Escherichia coli Lipopolysaccharide export system permease protein LptG (lptG)

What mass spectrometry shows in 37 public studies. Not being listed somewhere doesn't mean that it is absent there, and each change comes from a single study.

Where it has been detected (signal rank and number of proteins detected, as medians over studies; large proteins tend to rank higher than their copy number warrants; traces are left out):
• cultured cells (Escherichia coli with Escherichia virus T7) — rank 1200 of 2700 (1 study)
• cultured cells — rank 1200 of 2100 (28 studies, middle half 960 to 1300)
• biofilm — rank 1300 of 2400 (1 study)
• cultured cells (Escherichia coli with Escherichia phage hildybeyeler) — rank 1500 of 2400 (1 study)

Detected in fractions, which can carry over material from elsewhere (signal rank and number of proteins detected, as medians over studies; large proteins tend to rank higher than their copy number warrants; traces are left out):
• cultured cells, membrane vesicles, gradient fraction 4 — rank 140 of 2000 (1 study)
• cultured cells, membrane vesicles, gradient fraction 3 — rank 140 of 1600 (1 study)
• cultured cells, membrane vesicles, gradient fraction 5 — rank 170 of 2000 (1 study)
• cultured cells, membrane vesicles, gradient fraction 6 — rank 190 of 2000 (1 study)
• cultured cells, membrane vesicles, gradient fraction 2 — rank 130 of 760 (1 study)
• cultured cells, membrane vesicles, gradient fraction 7 — rank 250 of 2000 (1 study)
• cultured cells, membranes — rank 270 of 1600 (2 studies, 240 to 290)
• cultured cells, membrane vesicles, gradient fraction 11 — rank 300 of 1900 (1 study)
• cultured cells, membrane vesicles, gradient fraction 8 — rank 370 of 2000 (1 study)
• cultured cells, protein aggregates — rank 420 of 2400 (1 study)

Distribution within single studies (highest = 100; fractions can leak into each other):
• fractions of cultured cells: membrane vesicles, gradient fraction 4 100, membrane vesicles, gradient fraction 3 93, membrane vesicles, gradient fraction 5 82, membrane vesicles, gradient fraction 6 68, down to membrane vesicles 35
• fractions of cultured cells: Tris/Triton X-100-soluble fraction 100, Tris/SDS-soluble fraction 88

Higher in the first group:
• Escherichia coli K-12 cells growing in LB | 90 min outgrowth vs stationary phase (0 min) | 2.2-fold (n=2)
• Escherichia coli K-12 MG1655 cells grown in Gutnick minimal medium and nitrogen-starved for 24 h | sdsR deletion vs wild type | 1.3-fold (n=3)

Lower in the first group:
• Escherichia coli W3110 Δrha cells carrying a rhamnose-inducible expression vector, grown in LB | periplasmic hGH production (Hbp signal peptide) vs empty vector | quantified only in empty vector (n=3)
• Escherichia coli W3110 Δrha cells carrying a rhamnose-inducible expression vector, grown in LB | periplasmic hGH production (OmpA signal peptide) vs empty vector | quantified only in empty vector (n=3)
• Escherichia coli W3110 Δrha cells carrying a rhamnose-inducible expression vector, grown in LB | periplasmic hGH production (PhoA signal peptide) vs empty vector | quantified only in empty vector (n=3)
• engineered formatotrophic Escherichia coli K4 strains | evolved K4Me1 vs K4e parental strain | 2.4-fold (n=3)
• engineered formatotrophic Escherichia coli K4 strains | evolved K4Me2 vs K4e parental strain | 2.2-fold (n=3)

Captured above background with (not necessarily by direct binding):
• anti-FLAG pull-downs of peptidisc-reconstituted membrane proteome from Escherichia coli K-12 cells | PpiD-SPA pull-down vs control pull-down | 3.3-fold (n=6)

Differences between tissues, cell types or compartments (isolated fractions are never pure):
• Escherichia coli K-12 MG1655 cells grown in LB to early stationary phase | Tris/Triton X-100-soluble fraction vs Tris-soluble fraction | quantified only in Triton-soluble (n=3)
• Escherichia coli K-12 MG1655 cells grown in LB to early stationary phase | Tris/SDS-soluble fraction vs Tris-soluble fraction | quantified only in SDS-soluble (n=3)